Stool metabolite changes in postmenopausal women after six weeks of dietary flaxseed

Postmenopausal women added flaxseed to their diet for six weeks, and stool collected before and after was profiled by GC-TOF mass spectrometry. Flaxseed is rich in fibre, alpha-linolenic acid and the lignan secoisolariciresinol diglucoside, which gut bacteria convert into the enterolignans enterodiol and enterolactone.

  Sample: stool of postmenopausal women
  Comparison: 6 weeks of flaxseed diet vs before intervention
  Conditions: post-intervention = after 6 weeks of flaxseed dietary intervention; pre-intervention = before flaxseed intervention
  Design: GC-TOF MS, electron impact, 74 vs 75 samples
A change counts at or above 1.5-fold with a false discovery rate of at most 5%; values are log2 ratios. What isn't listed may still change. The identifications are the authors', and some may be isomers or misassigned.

Of 213 compounds tested, 3 were higher and none lower in “post-intervention” than in “pre-intervention”.

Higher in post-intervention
  Enterolactone: +2.5, 60/74 agree
  2-Ketoisocaproic acid: +0.8, 60/74 agree
  3-Hydroxy-3-methylglutaric acid: +0.7, 54/74 agree

Enterolactone shows by far the largest rise, as expected from bacterial metabolism of flaxseed lignans. The comparison is before versus after in the same women without a control diet, so shifts unrelated to flaxseed cannot be ruled out.